PP_3788, Non-ribosomal peptide synthetase, putative in Pseudomonas putida

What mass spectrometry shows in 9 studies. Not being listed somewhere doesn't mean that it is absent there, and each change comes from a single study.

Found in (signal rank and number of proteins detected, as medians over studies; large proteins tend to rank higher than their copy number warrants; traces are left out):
  cultured cells — no. 580 of 2000 (8 studies, middle half 460 to 1100)

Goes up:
  0.5 uM PQQ vs DMSO, start-phase culture — Pseudomonas putida KT2440 cells — 3.4x (n=4)
  50 uM PQQ vs DMSO, start-phase culture — Pseudomonas putida KT2440 cells — 5.9x (n=4)

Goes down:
  L-malate added to D-alanine vs D-alanine alone — engineered Pseudomonas putida KT2440 strain grown in M9 minimal medium — 10x (n=3)
  p-coumarate added to D-alanine and L-malate vs D-alanine and L-malate alone — engineered Pseudomonas putida KT2440 strain grown in M9 minimal medium — quantified only in alanine + malate (n=3)
  evolved strain LSM1 vs parental strain JE3692, both in glucose minimal medium — cells of engineered Pseudomonas putida KT2440 strains — 32x (n=4)
  evolved strain LSM1 vs parental strain JE3692, both in high sugar mixture medium — cells of engineered Pseudomonas putida KT2440 strains — 51x (n=4)
  24 h vs 8 h in deepwell plates — Pseudomonas putida KT2440 engineered strain 2595 — 3x (n=3)
  48 h vs 8 h in deepwell plates — Pseudomonas putida KT2440 engineered strain 2595 — 3.1x (n=3)
  24 h vs 8 h in tubes — Pseudomonas putida KT2440 engineered strain 2595 — 1.7x (n=3)
  48 h vs 8 h in tubes — Pseudomonas putida KT2440 engineered strain 2595 — 5.7x (n=3)
  acetate vs glucose as sole carbon source — rhamnolipid-producing Pseudomonas putida JAG1 (KT2440 derivative) cells grown in M9 mineral medium — 24x (n=5)
  acetate-evolved clone vs parental strain, both grown in 100 mM acetate — genome-reduced Pseudomonas putida KT2440 SEM1.4 cells grown on acetate minimal medium — quantified only in Parental (n=4)
  gacA E197K and fabB L77P double mutant vs parental strain, both grown in 100 mM acetate — genome-reduced Pseudomonas putida KT2440 SEM1.4 cells grown on acetate minimal medium — quantified only in Parental (n=4)

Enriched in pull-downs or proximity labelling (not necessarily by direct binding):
  PQQ2 probe vs native PQQ — Pseudomonas putida KT2440 cells labeled in situ and enriched on streptavidin — quantified only in PQQ2 probe (n=4)